== Anti-HA pull-downs of HA-tagged progesterone receptor after progestin treatment versus uninduced controls in human T47DC42 breast cancer cells ==

T47DC42 is a derivative of the T47D breast cancer line that has lost oestrogen and progesterone receptor expression. Here the cells carry doxycycline-inducible, HA-tagged versions of either progesterone receptor isoform (PRA or PRB). After induction, cells were given the synthetic progestin R5020 for one hour, and the receptor complexes were pulled down with an anti-HA antibody. Uninduced cells processed the same way serve as the background control, and the PRA and PRB pull-downs are pooled here.

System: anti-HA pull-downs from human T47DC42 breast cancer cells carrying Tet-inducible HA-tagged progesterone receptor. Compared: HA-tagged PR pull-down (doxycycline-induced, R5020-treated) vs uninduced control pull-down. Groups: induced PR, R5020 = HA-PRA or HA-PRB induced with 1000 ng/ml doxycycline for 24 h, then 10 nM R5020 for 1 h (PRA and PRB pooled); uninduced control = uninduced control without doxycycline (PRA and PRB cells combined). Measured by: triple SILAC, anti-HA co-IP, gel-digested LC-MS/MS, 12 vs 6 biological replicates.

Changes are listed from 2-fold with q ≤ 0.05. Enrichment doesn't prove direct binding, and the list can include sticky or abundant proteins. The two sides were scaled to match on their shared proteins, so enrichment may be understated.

Of 207 proteins tested, 1 was enriched.

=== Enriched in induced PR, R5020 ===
PGR  7.3x, 12/12 agree, q=0.02

The progesterone receptor itself, the HA-tagged bait, stands out as enriched over the uninduced control. This confirms that the pull-down captured the induced receptor. Because the two isoforms are pooled, partners specific to PRA or to PRB cannot be told apart.